# Rattus norvegicus Ing4 Inhibitor of growth protein

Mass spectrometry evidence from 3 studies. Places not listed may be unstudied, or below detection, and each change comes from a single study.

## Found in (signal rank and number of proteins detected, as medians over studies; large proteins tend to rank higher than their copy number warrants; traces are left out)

INS-1 cells — rank 2100 of 5000 (1 study)
INS-1E cells — rank 4900 of 10000 (1 study)

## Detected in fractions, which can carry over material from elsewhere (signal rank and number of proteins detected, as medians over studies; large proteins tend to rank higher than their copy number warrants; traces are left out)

INS-1E cells, nucleus — rank 1900 of 9300 (1 study)

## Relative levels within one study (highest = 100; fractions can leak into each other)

fractions of INS-1E cells: nucleus 100, membranes 37, whole 20, cytoplasm 6

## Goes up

colonic epithelial cells isolated from male Wistar Munich rats; bile acid diet (1% w/w, 10 days) vs control diet: 1.3× (n=5)

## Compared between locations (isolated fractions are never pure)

Rattus norvegicus INS-1E cells; cytoplasm vs total lysate: 5.2× lower (n=3)
Rattus norvegicus INS-1E cells; membrane fraction vs total lysate: 1.5× higher (n=3)
Rattus norvegicus INS-1E cells; nucleus vs total lysate: 4.7× higher (n=3)